## Yersinia pestis Purine nucleoside phosphorylase DeoD-type (deoD)

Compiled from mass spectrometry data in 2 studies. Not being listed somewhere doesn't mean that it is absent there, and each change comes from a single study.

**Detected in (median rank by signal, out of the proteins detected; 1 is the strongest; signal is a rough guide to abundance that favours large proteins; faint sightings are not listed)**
cultured cells: no. 550 of 1600 (1 study)

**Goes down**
Yersinia pestis KIM10+ grown in LB broth at 21 °C to mid-exponential phase | hdfR deletion vs wild type, grown at 21 °C | 1.5× (n=5)
Yersinia pestis KIM10+ grown in LB broth at 37 °C to mid-exponential phase | hdfR deletion vs wild type, grown at 37 °C | 2.2× (n=5)